Proteins detected in human PANC1 pancreatic cancer cells by reversed-phase LC-MS/MS (1 to 167 of 835)

PANC1 is a widely used human cell line derived from a pancreatic ductal carcinoma. The cells were lysed in urea, and their proteins were reduced, alkylated and digested with trypsin on a filter. The peptides were separated on a C18 reversed-phase column before tandem mass spectrometry. The work compared this standard separation with porous graphitic carbon chromatography as a way to reach more of the proteome and glycoproteome.

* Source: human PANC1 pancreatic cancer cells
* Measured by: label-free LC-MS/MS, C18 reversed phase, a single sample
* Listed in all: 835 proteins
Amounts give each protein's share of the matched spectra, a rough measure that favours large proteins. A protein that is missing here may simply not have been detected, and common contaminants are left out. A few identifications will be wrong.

| Gene name | Accession | Description | Abundance (%) |
| --- | --- | --- | --- |
| VIM | P08670 | Vimentin | 3.8 |
| AHNAK | Q09666 | Neuroblast differentiation-associated protein AHNAK | 2.1 |
| PLEC | Q15149 | Plectin | 1.8 |
| HSPD1 | P10809 | 60 kDa heat shock protein, mitochondrial | 1.8 |
| KRT8 | P05787 | Keratin, type II cytoskeletal 8 | 1.3 |
| MYOF | Q9NZM1 | Myoferlin | 1 |
| PRKDC | P78527 | DNA-dependent protein kinase catalytic subunit | 0.9 |
| ACTB | P60709 | Actin, cytoplasmic 1 | 0.79 |
| KRT18 | P05783 | Keratin, type I cytoskeletal 18 | 0.75 |
| LRPPRC | P42704 | Leucine-rich PPR motif-containing protein, mitochondrial | 0.74 |
| ACTN4 | O43707 | Alpha-actinin-4 | 0.68 |
| KRT19 | P08727 | Keratin, type I cytoskeletal 19 | 0.6 |
| CLTC | Q00610 | Clathrin heavy chain 1 | 0.56 |
| LMNA | P02545 | Prelamin-A/C | 0.54 |
| NES | P48681 | Nestin | 0.54 |
| GANAB | Q14697 | Neutral alpha-glucosidase AB | 0.53 |
| EEF1A1 | P68104 | Elongation factor 1-alpha 1 | 0.53 |
| HSP90B1 | P14625 | Endoplasmin | 0.47 |
| SNRNP200 | O75643 | U5 small nuclear ribonucleoprotein 200 kDa helicase | 0.47 |
| HSPA5 | P11021 | Endoplasmic reticulum chaperone BiP | 0.47 |
| DHX9 | Q08211 | ATP-dependent RNA helicase A | 0.45 |
| KTN1 | Q86UP2 | Kinectin | 0.44 |
| ATP2A2 | P16615 | Sarcoplasmic/endoplasmic reticulum calcium ATPase 2 | 0.43 |
| ANXA2 | P07355 | Annexin A2 | 0.42 |
| HSPA9 | P38646 | Stress-70 protein, mitochondrial | 0.42 |
| HSP90AB1 | P08238 | Heat shock protein HSP 90-beta | 0.39 |
| ECH1 | Q13011 | Delta(3,5)-Delta(2,4)-dienoyl-CoA isomerase, mitochondrial | 0.39 |
| HNRNPM | P52272 | Heterogeneous nuclear ribonucleoprotein M | 0.39 |
| ATP5F1B | P06576 | ATP synthase F(1) complex subunit beta, mitochondrial | 0.38 |
| H4C1 | P62805 | Histone H4 | 0.37 |
| RPN1 | P04843 | Dolichyl-diphosphooligosaccharide--protein glycosyltransferase subunit 1 | 0.37 |
| HSPA8 | P11142 | Heat shock cognate 71 kDa protein | 0.37 |
| NCL | P19338 | Nucleolin | 0.37 |
| PDIA4 | P13667 | Protein disulfide-isomerase A4 | 0.36 |
| XRCC6 | P12956 | X-ray repair cross-complementing protein 6 | 0.36 |
| CANX | P27824 | Calnexin | 0.35 |
| HNRNPU | Q00839 | Heterogeneous nuclear ribonucleoprotein U | 0.35 |
| NPM1 | P06748 | Nucleophosmin | 0.34 |
| CALR | P27797 | Calreticulin | 0.34 |
| PRPF8 | Q6P2Q9 | Pre-mRNA-processing-splicing factor 8 | 0.34 |
| PDIA3 | P30101 | Protein disulfide-isomerase A3 | 0.34 |
| P4HB | P07237 | Protein disulfide-isomerase | 0.34 |
| ATP5F1A | P25705 | ATP synthase F(1) complex subunit alpha, mitochondrial | 0.33 |
| HNRNPA1 | P09651 | Heterogeneous nuclear ribonucleoprotein A1 | 0.33 |
| SLC25A5 | P05141 | ADP/ATP translocase 2 | 0.33 |
| ESYT1 | Q9BSJ8 | Extended synaptotagmin-1 | 0.33 |
| MYH9 | P35579 | Myosin-9 | 0.33 |
| ILF3 | Q12906 | Interleukin enhancer-binding factor 3 | 0.32 |
| PTBP1 | P26599 | Polypyrimidine tract-binding protein 1 | 0.32 |
| SQOR | Q9Y6N5 | Sulfide:quinone oxidoreductase, mitochondrial | 0.32 |
| ANPEP | P15144 | Aminopeptidase N | 0.32 |
| VCP | P55072 | Transitional endoplasmic reticulum ATPase | 0.31 |
| XRCC5 | P13010 | X-ray repair cross-complementing protein 5 | 0.3 |
| DDX21 | Q9NR30 | Nucleolar RNA helicase 2 | 0.3 |
| HADHA | P40939 | Trifunctional enzyme subunit alpha, mitochondrial | 0.3 |
| H2AX | P16104 | Histone H2AX | 0.29 |
| TUFM | P49411 | Elongation factor Tu, mitochondrial | 0.29 |
| GLUD1 | P00367 | Glutamate dehydrogenase 1, mitochondrial | 0.29 |
| HYOU1 | Q9Y4L1 | Hypoxia up-regulated protein 1 | 0.28 |
| LMNB1 | P20700 | Lamin-B1 | 0.28 |
| H2BC12/H2BC12L/H2BC5/… | O60814 | Histone H2B type 1-K | 0.27 |
| ACO2 | Q99798 | Aconitate hydratase, mitochondrial | 0.27 |
| SPTAN1 | Q13813 | Spectrin alpha chain, non-erythrocytic 1 | 0.26 |
| SF3B3 | Q15393 | Splicing factor 3B subunit 3 | 0.26 |
| SUPT16H | Q9Y5B9 | FACT complex subunit SPT16 | 0.26 |
| PKM | P14618 | Pyruvate kinase PKM | 0.26 |
| MATR3 | P43243 | Matrin-3 | 0.26 |
| VCL | P18206 | Vinculin | 0.26 |
| IARS2 | Q9NSE4 | Isoleucine--tRNA ligase, mitochondrial | 0.25 |
| HNRNPK | P61978 | Heterogeneous nuclear ribonucleoprotein K | 0.25 |
| HNRNPA2B1 | P22626 | Heterogeneous nuclear ribonucleoproteins A2/B1 | 0.24 |
| CTSD | P07339 | Cathepsin D | 0.24 |
| MYO1C | O00159 | Unconventional myosin-Ic | 0.24 |
| OGDH | Q02218 | 2-oxoglutarate dehydrogenase complex component E1 | 0.24 |
| IMMT | Q16891 | MICOS complex subunit MIC60 | 0.24 |
| NONO | Q15233 | Non-POU domain-containing octamer-binding protein | 0.23 |
| SF3B1 | O75533 | Splicing factor 3B subunit 1 | 0.23 |
| TUBB | P07437 | Tubulin beta chain | 0.23 |
| PDIA6 | Q15084 | Protein disulfide-isomerase A6 | 0.23 |
| ITGB1 | P05556 | Integrin beta-1 | 0.23 |
| CKAP4 | Q07065 | Cytoskeleton-associated protein 4 | 0.23 |
| TUBA1B | P68363 | Tubulin alpha-1B chain | 0.23 |
| TOP2A | P11388 | DNA topoisomerase 2-alpha | 0.23 |
| ALDH18A1 | P54886 | Delta-1-pyrroline-5-carboxylate synthase | 0.22 |
| POR | P16435 | NADPH--cytochrome P450 reductase | 0.22 |
| GAPDH | P04406 | Glyceraldehyde-3-phosphate dehydrogenase | 0.22 |
| TRIM28 | Q13263 | Transcription intermediary factor 1-beta | 0.22 |
| VDAC1 | P21796 | Non-selective voltage-gated ion channel VDAC1 | 0.22 |
| HNRNPC | P07910 | Heterogeneous nuclear ribonucleoproteins C1/C2 | 0.22 |
| SRRM2 | Q9UQ35 | Serine/arginine repetitive matrix protein 2 | 0.22 |
| HK1 | P19367 | Hexokinase-1 | 0.22 |
| MDH2 | P40926 | Malate dehydrogenase, mitochondrial | 0.22 |
| IQGAP1 | P46940 | Ras GTPase-activating-like protein IQGAP1 | 0.22 |
| FLNB | O75369 | Filamin-B | 0.21 |
| OPA1 | O60313 | Dynamin-like GTPase OPA1, mitochondrial | 0.21 |
| EFTUD2 | Q15029 | 116 kDa U5 small nuclear ribonucleoprotein component | 0.21 |
| KPNB1 | Q14974 | Importin subunit beta-1 | 0.21 |
| RPL4 | P36578 | Large ribosomal subunit protein uL4 | 0.21 |
| IGF2R | P11717 | Cation-independent mannose-6-phosphate receptor | 0.21 |
| ABCC1 | P33527 | Multidrug resistance-associated protein 1 | 0.21 |
| TIMM50 | Q3ZCQ8 | Mitochondrial import inner membrane translocase subunit TIM50 | 0.2 |
| SFPQ | P23246 | Splicing factor, proline- and glutamine-rich | 0.2 |
| HSPA1A/HSPA1B | P0DMV8 | Heat shock 70 kDa protein 1A | 0.2 |
| CS | O75390 | Citrate synthase, mitochondrial | 0.2 |
| ATP1A1 | P05023 | Sodium/potassium-transporting ATPase subunit alpha-1 | 0.2 |
| LDHA | P00338 | L-lactate dehydrogenase A chain | 0.2 |
| SDHA | P31040 | Succinate dehydrogenase [ubiquinone] flavoprotein subunit, mitochondrial | 0.2 |
| EEF2 | P13639 | Elongation factor 2 | 0.2 |
| HADHB | P55084 | Trifunctional enzyme subunit beta, mitochondrial | 0.2 |
| PSAP | P07602 | Prosaposin | 0.2 |
| SF3B2 | Q13435 | Splicing factor 3B subunit 2 | 0.2 |
| TPR | P12270 | Nucleoprotein TPR | 0.2 |
| DDX5 | P17844 | Probable ATP-dependent RNA helicase DDX5 | 0.2 |
| LMNB2 | Q03252 | Lamin-B2 | 0.2 |
| LGALS1 | P09382 | Galectin-1 | 0.19 |
| ILF2 | Q12905 | Interleukin enhancer-binding factor 2 | 0.19 |
| CFL1 | P23528 | Cofilin-1 | 0.19 |
| HNRNPF | P52597 | Heterogeneous nuclear ribonucleoprotein F | 0.19 |
| DDOST | P39656 | Dolichyl-diphosphooligosaccharide--protein glycosyltransferase 48 kDa subunit | 0.19 |
| AIFM1 | O95831 | Apoptosis-inducing factor 1, mitochondrial | 0.19 |
| RSL1D1 | O76021 | Ribosomal L1 domain-containing protein 1 | 0.19 |
| HNRNPR | O43390 | Heterogeneous nuclear ribonucleoprotein R | 0.19 |
| EZR | P15311 | Ezrin | 0.19 |
| NOP56 | O00567 | Nucleolar protein 56 | 0.19 |
| RAB7A | P51149 | Ras-related protein Rab-7a | 0.18 |
| PRKCSH | P14314 | Glucosidase 2 subunit beta | 0.18 |
| PHB1 | P35232 | Prohibitin 1 | 0.18 |
| OAT | P04181 | Ornithine aminotransferase, mitochondrial | 0.18 |
| ACADVL | P49748 | Very long-chain specific acyl-CoA dehydrogenase, mitochondrial | 0.18 |
| AP2B1 | P63010 | AP-2 complex subunit beta | 0.18 |
| HNRNPUL2 | Q1KMD3 | Heterogeneous nuclear ribonucleoprotein U-like protein 2 | 0.18 |
| ENO1 | P06733 | Alpha-enolase | 0.18 |
| MYBBP1A | Q9BQG0 | Myb-binding protein 1A | 0.18 |
| DLAT | P10515 | Dihydrolipoyllysine-residue acetyltransferase component of pyruvate dehydrogenase complex, mitochondrial | 0.18 |
| VDAC2 | P45880 | Non-selective voltage-gated ion channel VDAC2 | 0.17 |
| PYCR1 | P32322 | Pyrroline-5-carboxylate reductase 1, mitochondrial | 0.17 |
| NOP58 | Q9Y2X3 | Nucleolar protein 58 | 0.17 |
| SERPINH1 | P50454 | Serpin H1 | 0.17 |
| HNRNPL | P14866 | Heterogeneous nuclear ribonucleoprotein L | 0.17 |
| SHMT2 | P34897 | Serine hydroxymethyltransferase, mitochondrial | 0.17 |
| RPN2 | P04844 | Dolichyl-diphosphooligosaccharide--protein glycosyltransferase subunit 2 | 0.17 |
| PARP1 | P09874 | Poly [ADP-ribose] polymerase 1 | 0.17 |
| SARS2 | Q9NP81 | Serine--tRNA ligase, mitochondrial | 0.17 |
| NUMA1 | Q14980 | Nuclear mitotic apparatus protein 1 | 0.17 |
| TMPO | P42166 | Lamina-associated polypeptide 2, isoform alpha | 0.17 |
| ECHS1 | P30084 | Enoyl-CoA hydratase, mitochondrial | 0.17 |
| APMAP | Q9HDC9 | Adipocyte plasma membrane-associated protein | 0.16 |
| PNPT1 | Q8TCS8 | Polyribonucleotide nucleotidyltransferase 1, mitochondrial | 0.16 |
| HNRNPA3 | P51991 | Heterogeneous nuclear ribonucleoprotein A3 | 0.16 |
| FH | P07954 | Fumarate hydratase, mitochondrial | 0.16 |
| SSRP1 | Q08945 | FACT complex subunit SSRP1 | 0.16 |
| TRAP1 | Q12931 | Heat shock protein 75 kDa, mitochondrial | 0.16 |
| EEF1G | P26641 | Elongation factor 1-gamma | 0.15 |
| DDX39B | Q13838 | Spliceosome RNA helicase DDX39B | 0.15 |
| ITGA2 | P17301 | Integrin alpha-2 | 0.15 |
| SPTBN1 | Q01082 | Spectrin beta chain, non-erythrocytic 1 | 0.15 |
| SF3A1 | Q15459 | Splicing factor 3A subunit 1 | 0.15 |
| RPL6 | Q02878 | Large ribosomal subunit protein eL6 | 0.15 |
| YWHAE | P62258 | 14-3-3 protein epsilon | 0.15 |
| RPL3 | P39023 | Large ribosomal subunit protein uL3 | 0.15 |
| EIF4A3 | P38919 | Eukaryotic initiation factor 4A-III | 0.15 |
| DDX3X | O00571 | ATP-dependent RNA helicase DDX3X | 0.15 |
| DHX15 | O43143 | ATP-dependent RNA helicase DHX15 | 0.15 |
| PRPF19 | Q9UMS4 | Pre-mRNA-processing factor 19 | 0.15 |
| FBL | P22087 | rRNA 2'-O-methyltransferase fibrillarin | 0.14 |
| H3C1 | P68431 | Histone H3.1 | 0.14 |
| NOMO3/NOMO1/NOMO2 | P69849 | BOS complex subunit NOMO3 | 0.14 |

Values are each protein's share of all spectra, not absolute amounts. Cytoskeletal proteins lead the list, including the intermediate filaments vimentin and nestin alongside the epithelial keratins 8, 18 and 19, in line with the mixed epithelial–mesenchymal character of this line. Large proteins such as AHNAK, plectin and DNA-PKcs rank high, partly because spectral counting favours long proteins that yield many peptides. Endoplasmic reticulum chaperones and folding enzymes (BiP, endoplasmin, calnexin, calreticulin, protein disulfide-isomerases) and oligosaccharyltransferase subunit RPN1 are also prominent.